# Pseudomonas putida pvdY, Hydroxyproline acetylase

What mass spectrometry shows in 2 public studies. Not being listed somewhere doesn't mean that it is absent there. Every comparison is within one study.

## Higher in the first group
CRISPRi PP_0368+PP_0751+PP_0812 vs control strain, in Pseudomonas putida KT2440 CRISPRi strains engineered for isoprenol production: 4.7× (n=3)
CRISPRi PP_0368+PP_0751+PP_0813 vs control strain, in Pseudomonas putida KT2440 CRISPRi strains engineered for isoprenol production: 4.6× (n=3)
CRISPRi PP_0368+PP_0812+PP_0814 vs control strain, in Pseudomonas putida KT2440 CRISPRi strains engineered for isoprenol production: 3.5× (n=3)
CRISPRi PP_0368+PP_0812+PP_4189 vs control strain, in Pseudomonas putida KT2440 CRISPRi strains engineered for isoprenol production: 10× (n=3); this study has 5 more such comparisons
acetate vs glucose as sole carbon source, in rhamnolipid-producing Pseudomonas putida JAG1 (KT2440 derivative) cells grown in M9 mineral medium: 2.1× (n=5)